## Mnx1 (Motor neuron and pancreas homeobox protein 1) in Mus musculus

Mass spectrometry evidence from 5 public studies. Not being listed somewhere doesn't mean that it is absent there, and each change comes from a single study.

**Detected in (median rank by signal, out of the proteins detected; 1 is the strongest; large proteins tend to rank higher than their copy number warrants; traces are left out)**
MIN6 cells: no. 4700 of 8300 (1 study)
posterior presomitic mesoderm: no. 5000 of 7400 (1 study)

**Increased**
96 h vs 0 h — mouse embryonic stem cell-derived gastruloids — quantified only in 96 h (n=3)

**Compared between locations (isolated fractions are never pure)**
cranial vs spinal motor neurons, both untreated at 0 h — Mus musculus — 3.2-fold lower (n=2)

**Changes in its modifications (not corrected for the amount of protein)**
S56 phosphorylation (Q9QZW9): norepinephrine (30 min) vs untreated — isolated pancreatic islets of mice — 1.5-fold higher (n=3)